**Lys-Lys**

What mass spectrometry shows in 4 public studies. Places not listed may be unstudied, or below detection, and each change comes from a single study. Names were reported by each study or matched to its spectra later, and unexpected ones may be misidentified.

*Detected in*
• A549 cells (Homo sapiens) — 2 studies
• A549 cells (Homo sapiens with Rickettsia parkeri) — 1 study
• cecal contents (Mus musculus) — 1 study
• cecal contents (Mus musculus with Eggerthella lenta) — 1 study
• large intestine contents (Mus musculus) — 1 study
• large intestine contents (Mus musculus with Eggerthella lenta) — 1 study
• small intestine contents (Mus musculus) — 1 study
• small intestine contents (Mus musculus with Eggerthella lenta) — 1 study
• small intestine lumen (microbial community with Homo sapiens) — 1 study